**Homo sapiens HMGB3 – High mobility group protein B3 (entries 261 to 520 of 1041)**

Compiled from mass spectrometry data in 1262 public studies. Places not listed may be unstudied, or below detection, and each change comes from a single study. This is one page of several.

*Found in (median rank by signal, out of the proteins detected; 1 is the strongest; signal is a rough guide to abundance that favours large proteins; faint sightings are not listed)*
BLM cells  rank 1200 of 7700 (1 study)
BE(2)-C cells  rank 980 of 5400 (2 studies, 610 to 1400)
MM.1S cells  rank 1000 of 5600 (8 studies, middle half 950 to 1200)
DLD-1 cells  rank 820 of 3800 (9 studies, middle half 600 to 1100)
pancreatic cancer cells  rank 1100 of 6300 (3 studies, 960 to 2500)
SW1463 cells  rank 1200 of 8600 (1 study)
KBM-7 cells  rank 1200 of 7500 (1 study)
CD8+ CAR-T cells  rank 1100 of 6400 (1 study)
HaCaT cells (Homo sapiens with Human alphaherpesvirus 1)  rank 1000 of 5800 (1 study)
Huh7 cells  rank 1200 of 7300 (10 studies, middle half 840 to 1300)
H1792 cells  rank 730 of 2900 (1 study)
MDA-MB-415 cells  rank 860 of 4000 (1 study)
chorionic villi  rank 460 of 1100 (2 studies, 430 to 480)
K562 cells  rank 1100 of 6000 (22 studies, middle half 790 to 1800)
iPSC-derived cardiomyocytes  rank 930 of 4600 (8 studies, middle half 450 to 1100)
astrocytes  rank 860 of 4000 (3 studies, 440 to 2700)
VL-17A cells  rank 1100 of 6100 (1 study)
iPSC-derived macrophages  rank 1000 of 5300 (3 studies, 940 to 1700)
NCI-H1975 cells  rank 1000 of 5500 (2 studies, 870 to 1200)
TT cells  rank 1200 of 8100 (1 study)
PSN1 cells  rank 1300 of 8900 (1 study)
imBMEP-A cells  rank 830 of 3500 (1 study)
HEK293T cells (Homo sapiens with Human immunodeficiency virus 1)  rank 400 of 800 (1 study)
lymphoma cell lines  rank 1300 of 9100 (1 study)
skull bone marrow  rank 940 of 4300 (1 study)
medial ganglionic eminence  rank 400 of 760 (1 study)
SK-N-BE(2) cells (Homo sapiens with Human alphaherpesvirus 3)  rank 1100 of 5600 (1 study)
OE33 cells  rank 970 of 4600 (2 studies, 930 to 1000)
intermediate monocytes  rank 920 of 4100 (1 study)
HCT116 cells  rank 1000 of 5100 (34 studies, middle half 820 to 1400)
cholangiocytes  rank 1200 of 7500 (1 study)
KARPAS-45 cells  rank 830 of 3400 (1 study)
Huh-7 Lunet cells  rank 750 of 2700 (1 study)
pancreatic neuroendocrine neoplasm  rank 1200 of 7000 (1 study)
RC-K8 cells  rank 1300 of 7800 (1 study)
A673 cells  rank 1100 of 5900 (2 studies, 490 to 1700)
skin tumor  rank 1200 of 6500 (1 study)
1321N1 cells  rank 1500 of 11000 (1 study)
colorectal tumor  rank 920 of 4000 (5 studies, 480 to 1800)
THP-1 macrophages  rank 1000 of 4800 (9 studies, middle half 710 to 1600)
HL-60 cells  rank 980 of 4600 (6 studies, 560 to 2700)
epithelial cells  rank 780 of 2900 (1 study)
LM2 cells  rank 1200 of 7400 (1 study)
SaOS-2 cells  rank 1100 of 5400 (2 studies, 660 to 1500)
lung tumor  rank 1000 of 4700 (5 studies, 330 to 1800)
MKN cells  rank 690 of 2200 (1 study)
iPSC-derived cortical neurons  rank 1100 of 5500 (2 studies, 430 to 1700)
BT-549 cells  rank 1100 of 5900 (4 studies, 660 to 1300)
fibroblasts (Homo sapiens with Human betaherpesvirus 5)  rank 1200 of 6900 (1 study)
vertebra  rank 1100 of 5700 (1 study)
A2780 cells  rank 1200 of 6100 (4 studies, 630 to 1400)
brain microvascular endothelial cells  rank 1000 of 4900 (5 studies, 520 to 1500)
ALL-SIL cells  rank 850 of 3300 (1 study)
THP-1 cells (Homo sapiens with Mycobacterium marinum)  rank 820 of 3100 (1 study)
liver endothelial cells  rank 1400 of 8400 (1 study)
THP-1 cells (Homo sapiens with Semliki Forest virus)  rank 1000 of 4900 (1 study)
diffuse intrinsic pontine glioma cells  rank 760 of 2600 (1 study)
pancreatic ductal adenocarcinoma cells  rank 570 of 1400 (1 study)
MOLT-16 cells  rank 870 of 3400 (1 study)
PEO1 cells  rank 1200 of 6300 (1 study)
SCaBER cells  rank 1100 of 5400 (1 study)
glioblastoma cells  rank 1200 of 6800 (4 studies, 510 to 3900)
TIG-3 cells  rank 1200 of 6700 (1 study)
A549 cells (Homo sapiens with Human adenovirus C serotype 5)  rank 1100 of 5600 (1 study)
NB4 cells  rank 1100 of 4900 (2 studies, 910 to 1200)
umbilical vein endothelial cells  rank 1100 of 5400 (5 studies, 260 to 1300)
KM12SM cells  rank 1200 of 6700 (1 study)
monocytes  rank 830 of 3000 (3 studies, 200 to 1200)
SNU-423 cells  rank 1200 of 6600 (1 study)
cultured cancer cells  rank 1400 of 8300 (1 study)
Calu-3 cells  rank 1300 of 7400 (2 studies, 740 to 1900)
A549-hACE2 cells  rank 1300 of 6700 (1 study)
jejunal enteroids  rank 1300 of 6700 (1 study)
U1 cells (Homo sapiens with Human immunodeficiency virus 1)  rank 1300 of 6400 (1 study)
cardiac endothelial cells  rank 1400 of 8400 (1 study)
bladder cancer cell lines  rank 1100 of 4900 (1 study)
EOL-1 cells  rank 1200 of 5900 (1 study)
HFFF-TERT fibroblasts  rank 1300 of 6900 (2 studies, 1100 to 1500)
HUVEC-CS cells  rank 1200 of 5900 (1 study)
head and neck squamous cell carcinoma tumor  rank 1500 of 9200 (1 study)
inner foreskin  rank 380 of 580 (1 study)
143B cells  rank 1100 of 4500 (1 study)
NALM-6 cells  rank 1400 of 8100 (1 study)
VCaP cells  rank 1300 of 6300 (2 studies, 820 to 1700)
pelvis bone marrow  rank 1200 of 5500 (1 study)
SCC61 cells  rank 920 of 3300 (1 study)
T47D cells  rank 1000 of 4300 (8 studies, middle half 690 to 1400)
HFFF-TERT fibroblasts (Homo sapiens with Vaccinia virus)  rank 1300 of 6900 (2 studies, 1100 to 1600)
LS1034 cells  rank 1400 of 7900 (1 study)
KG-1a cells  rank 1300 of 6000 (1 study)
heart  rank 960 of 3500 (2 studies, 760 to 1200)
Expi293F cells  rank 950 of 3400 (1 study)
KM12C cells  rank 1300 of 6800 (1 study)
tumor  rank 1300 of 6200 (1 study)
ERα-CALUX cells  rank 1100 of 4700 (1 study)
A549-hACE2 cells (Homo sapiens with Severe acute respiratory syndrome coronavirus 2)  rank 1300 of 6700 (1 study)
NUGC cells  rank 780 of 2200 (1 study)
RS4;11 cells  rank 1300 of 5800 (1 study)
cancer cell lines  rank 1400 of 6900 (2 studies, 1100 to 1600)
SF188 cells  rank 860 of 2800 (1 study)
ovary  rank 990 of 3600 (2 studies, 540 to 1400)
cervical squamous cell carcinoma cells  rank 1300 of 6300 (1 study)
NCM460 cells  rank 610 of 1300 (1 study)
PNT1A cells  rank 1200 of 5300 (1 study)
C3A cells  rank 980 of 3400 (1 study)
U937 cells  rank 1200 of 5400 (6 studies, 570 to 1600)
GSC456 glioblastoma stem cells  rank 1400 of 7000 (1 study)
LGG275 astrocytoma cells  rank 1200 of 5300 (1 study)
breast tumor  rank 1100 of 4400 (6 studies, 180 to 3500)
coronary artery endothelial cells  rank 1200 of 4700 (3 studies, 780 to 1400)
NUGC-4 cells  rank 820 of 2300 (1 study)
SK-N-SH cells  rank 970 of 3300 (1 study)
GP2d cells  rank 1300 of 6200 (1 study)
A1847 cells  rank 1100 of 4400 (1 study)
epidermis of skin equivalent  rank 1000 of 3700 (1 study)
hepatic progenitor cells  rank 990 of 3400 (1 study)
A375 cells  rank 1300 of 5900 (14 studies, middle half 1000 to 1700)
AGS cells  rank 1200 of 5300 (3 studies, 1100 to 1400)
pericytes (Homo sapiens with Severe acute respiratory syndrome coronavirus 2)  rank 1400 of 6500 (1 study)
MEL202 R625G-DEG cells  rank 1500 of 7900 (1 study)
hTERT RPE-1 cells  rank 1500 of 7100 (3 studies, 1300 to 1800)
Ewing sarcoma cells  rank 1500 of 7300 (1 study)
A375R cells  rank 1300 of 5600 (1 study)
low-density neutrophils  rank 980 of 3200 (1 study)
NCI-H929 cells  rank 1600 of 8500 (1 study)
U251 cells  rank 1300 of 5400 (3 studies, 720 to 1500)
HFE145 cells  rank 850 of 2400 (1 study)
lentoid bodies  rank 1600 of 8700 (1 study)
T24 cells  rank 1200 of 4400 (4 studies, 220 to 2000)
small airway  rank 900 of 2600 (1 study)
HFFF-TERT fibroblasts (Homo sapiens with human cytomegalovirus)  rank 1300 of 5800 (1 study)
RD cells (Homo sapiens with Enterovirus A71)  rank 900 of 2600 (1 study)
CD34+ bone marrow cells  rank 1100 of 4100 (1 study)
pancreatic duct-like organoids  rank 1300 of 5200 (2 studies, 930 to 1600)
transplanted colon organoids  rank 1200 of 4700 (1 study)
dermal microvascular endothelial cells  rank 1500 of 6700 (2 studies, 950 to 2000)
ABC-1 cells  rank 1000 of 3300 (1 study)
intestine  rank 830 of 2200 (1 study)
fibroblasts (Homo sapiens with Murine respirovirus)  rank 1500 of 7300 (1 study)
gingival fibroblasts (Homo sapiens with Human alphaherpesvirus 1)  rank 1300 of 5200 (1 study)
Mono-Mac-6 cells  rank 1400 of 6000 (1 study)
blood outgrowth endothelial cells  rank 1600 of 8300 (1 study)
IMR-90 cells  rank 1600 of 7500 (1 study)
intrahepatic cholangiocarcinoma cell lines  rank 930 of 2700 (1 study)
SCC-25 cells  rank 1000 of 3300 (1 study)
endothelial cells  rank 1200 of 4300 (1 study)
HaCaT cells  rank 1000 of 3200 (8 studies, middle half 780 to 1100)
OCI cells  rank 980 of 2900 (1 study)
KURAMOCHI cells  rank 1300 of 5100 (1 study)
AML blasts  rank 1400 of 5800 (2 studies)
OCI-AML5 cells  rank 1400 of 5900 (1 study)
AML cells  rank 1400 of 5800 (4 studies, 580 to 2000)
pheochromocytoma cells  rank 1100 of 3600 (1 study)
iPSC-derived astrocytes (Homo sapiens with JC polyomavirus)  rank 1600 of 7600 (1 study)
786-O cells  rank 860 of 2200 (1 study)
midbrain organoids  rank 1200 of 4400 (2 studies, 870 to 1600)
Calu-3 cells (Homo sapiens with Severe acute respiratory syndrome coronavirus 2)  rank 1600 of 7400 (4 studies, 700 to 1800)
SeAx cells  rank 1100 of 3500 (1 study)
hepatocyte-like cells  rank 1100 of 3300 (1 study)
H1944 cells  rank 960 of 2700 (1 study)
oral squamous cell carcinoma  rank 1300 of 4600 (1 study)
MCF10A cells  rank 1300 of 4500 (10 studies, middle half 520 to 1500)
SK-HEP-1 cells  rank 1100 of 3600 (1 study)
MCF7-TR cells  rank 670 of 1300 (1 study)
HFE cells  rank 770 of 1700 (1 study)
SK-N-SH cells (Homo sapiens with Japanese encephalitis virus)  rank 1100 of 3200 (1 study)
placenta barrier model  rank 1600 of 7000 (1 study)
MM6 cells  rank 1500 of 5900 (1 study)
iPSC-derived astrocytes  rank 1600 of 6800 (4 studies, 830 to 4400)
lung microvascular endothelial cells  rank 1300 of 4600 (1 study)
WPMY-1 cells  rank 1100 of 3100 (1 study)
HT-1080 cells  rank 1400 of 5000 (5 studies, 740 to 2800)
fibroblasts (Homo sapiens with human cytomegalovirus)  rank 1600 of 6600 (1 study)
MRC-5 cells  rank 1300 of 4700 (2 studies, 880 to 1800)
LNCaP cells  rank 1400 of 5000 (8 studies, middle half 1100 to 1600)
primary hepatocytes  rank 1400 of 5400 (2 studies)
RPTEC/TERT1 cells  rank 1200 of 4000 (1 study)
HFF-1 cells  rank 1300 of 4700 (4 studies, 210 to 1900)
bone marrow  rank 1200 of 3800 (2 studies)
OCI-Ly1 cells  rank 1700 of 7900 (1 study)
GAMG cells  rank 1600 of 7000 (2 studies)
cultured breast cell line  rank 1600 of 6900 (1 study)
CD8+ T cell clones  rank 1000 of 2800 (1 study)
honeycomb cyst airway  rank 1200 of 3500 (1 study)
OVCAR-8 cells  rank 1500 of 6000 (3 studies, 850 to 2000)
HMC3 cells  rank 1800 of 8100 (2 studies, 1500 to 2100)
aortic endothelial cells  rank 1600 of 6100 (2 studies, 1000 to 2100)
SKM-1 cells  rank 1500 of 6000 (1 study)
OKF6/TERT1 cells  rank 1300 of 4100 (1 study)
92-1 cells  rank 1100 of 2900 (1 study)
Caco-2 cells (Homo sapiens with Severe acute respiratory syndrome coronavirus 2)  rank 1400 of 5100 (4 studies, 750 to 3100)
fibroblasts  rank 1500 of 5700 (6 studies, 980 to 2300)
bone marrow stromal stem cells  rank 1200 of 3700 (1 study)
P12-ICHIKAWA cells  rank 1200 of 3300 (1 study)
pericytes (Homo sapiens with Human immunodeficiency virus 1 with Severe acute respiratory syndrome coronavirus 2)  rank 1600 of 6500 (1 study)
RKO cells  rank 1500 of 5200 (9 studies, middle half 1100 to 1800)
Ramos cells  rank 1400 of 4500 (5 studies, 1200 to 2600)
embryoid bodies  rank 1700 of 7200 (1 study)
cardiac organoids  rank 1500 of 5200 (2 studies, 1000 to 1900)
trophoblast stem cells  rank 1500 of 5200 (2 studies, 1100 to 1900)
iPSC-derived neural stem cells (Homo sapiens with Dengue virus)  rank 780 of 1500 (1 study)
C1R cells  rank 960 of 2200 (1 study)
HLE-B3 cells  rank 1400 of 4600 (1 study)
dermal fibroblasts  rank 1600 of 5800 (7 studies, 490 to 3200)
OE19 cells  rank 1200 of 3200 (1 study)
organotypic epidermis  rank 1700 of 6700 (1 study)
UMRC-2 cells  rank 1000 of 2400 (1 study)
glioblastoma stem cells  rank 1200 of 3400 (1 study)
SCC13 cells  rank 1400 of 4400 (1 study)
lung  rank 1600 of 5800 (5 studies, 720 to 2200)
N/TERT keratinocytes  rank 1400 of 4700 (1 study)
Hep3B2.1-7 cells  rank 1700 of 6600 (1 study)
SK-N-SH cells (Homo sapiens with West Nile virus)  rank 1200 of 3200 (1 study)
spleen  rank 1200 of 3200 (1 study)
HMEC-1 cells  rank 1200 of 3300 (1 study)
SU.86.86 cells  rank 1900 of 7900 (1 study)
stem cell-derived cardiomyocyte aggregates  rank 1300 of 4000 (1 study)
U2OS cells  rank 1500 of 5200 (18 studies, middle half 1100 to 1800)
dermal lymphatic endothelial cells  rank 1400 of 4600 (1 study)
Kasumi-1 cells  rank 1400 of 4500 (3 studies, 1200 to 1700)
HEK293T cells (Homo sapiens with Severe acute respiratory syndrome coronavirus 2)  rank 1500 of 5200 (1 study)
HEL92.1.7 cells  rank 1600 of 5800 (1 study)
MelJuSo cells  rank 1500 of 5000 (2 studies, 1100 to 1900)
breast cell lines  rank 1000 of 2300 (1 study)
RCC4 cells  rank 1700 of 6300 (1 study)
mature monocyte-derived dendritic cells  rank 1300 of 3800 (1 study)
PLB-985 cells  rank 1600 of 5900 (1 study)
CFPAC-1 cells  rank 1000 of 2200 (2 studies, 970 to 1100)
1BR3-hTERT cells  rank 1900 of 7400 (1 study)
KMS-34 cells  rank 1500 of 4700 (1 study)
liver sinusoidal endothelial cells  rank 1800 of 6800 (1 study)
olfactory neuroepithelial cells  rank 1200 of 2900 (1 study)
H4 neuroglioma cells  rank 1300 of 3500 (1 study)
RH36 cells  rank 1400 of 4300 (1 study)
ARPE-19 cells  rank 1800 of 6600 (2 studies, 1200 to 2400)
activated CD4+ T cells  rank 1300 of 3400 (1 study)
tumor interstitial fluid  rank 1000 of 2200 (1 study)
jejunal mucosa  rank 1800 of 6400 (1 study)
H1975 cells  rank 1200 of 3000 (1 study)
ovarian clear cell carcinoma cells  rank 1700 of 6100 (1 study)
H4 cells  rank 1600 of 5100 (1 study)
iPSC-derived myoblasts  rank 1700 of 5700 (1 study)
451Lu cells  rank 1400 of 4000 (1 study)
SK-MEL-28 cells  rank 1900 of 7000 (2 studies, 1800 to 1900)
NCI-H1568 cells  rank 1900 of 7200 (1 study)
RPE1 cells  rank 1200 of 3000 (3 studies, 1200 to 1900)
HPAF-II cells  rank 1400 of 3800 (2 studies, 1200 to 1600)
MEG-01 cells  rank 1900 of 7300 (2 studies, 1300 to 2500)
Huh7 cells (Homo sapiens with MERS coronavirus)  rank 1900 of 6900 (1 study)
breast  rank 1400 of 3600 (2 studies, 880 to 1900)
neutrophils  rank 1200 of 2800 (4 studies, 240 to 1500)
Huh7 cells (Homo sapiens with SARS coronavirus)  rank 1800 of 6500 (1 study)
endometrium  rank 1400 of 4000 (1 study)
MRC-5 cells (Homo sapiens with Simian adenovirus Y25 with Severe acute respiratory syndrome coronavirus 2)  rank 1800 of 5900 (1 study)
Ewing sarcoma xenograft tumors (Homo sapiens with Mus musculus)  rank 1700 of 5600 (1 study)
Caco-2 cells  rank 1600 of 4900 (6 studies, 1100 to 4200)
A431/CCKBR cells  rank 1400 of 3500 (1 study)
glioblastoma tumor  rank 1300 of 3100 (1 study)
SET-2 cells  rank 1800 of 5900 (1 study)
HFFF-TERT fibroblasts (Homo sapiens with Human betaherpesvirus 5)  rank 1900 of 7000 (2 studies, 1600 to 2300)